## PF3D7_0410800 Asparagine-rich protein in Plasmodium falciparum [Q9U0I0]

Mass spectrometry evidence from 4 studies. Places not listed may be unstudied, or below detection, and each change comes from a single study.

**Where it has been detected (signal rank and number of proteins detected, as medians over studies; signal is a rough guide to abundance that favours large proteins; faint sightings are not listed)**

• gametocytes	#590 of 4300 (1 study)
• cultured cells	#1400 of 3800 (2 studies, 1400 to 1500)
• cultured cells (Plasmodium falciparum with Homo sapiens)	#1300 of 2500 (1 study)
• asexual blood stage (Plasmodium falciparum with Homo sapiens)	#3400 of 5900 (1 study)

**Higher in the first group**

• GID2 knockout vs wild type [Plasmodium falciparum parasites in cultured human red blood cells, whole cell lysate]: 2.1× (n=5)